Title: At1g71780 (WD repeat protein) in Arabidopsis thaliana

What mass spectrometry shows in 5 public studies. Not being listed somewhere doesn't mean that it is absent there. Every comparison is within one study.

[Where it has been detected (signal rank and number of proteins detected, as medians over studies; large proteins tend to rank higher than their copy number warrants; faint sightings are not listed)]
whole plant	#2400 of 10000 (1 study)
mature pollen	#2100 of 3700 (1 study)
root	#4100 of 7800 (2 studies, 3300 to 4800)
seed	#4400 of 7800 (1 study)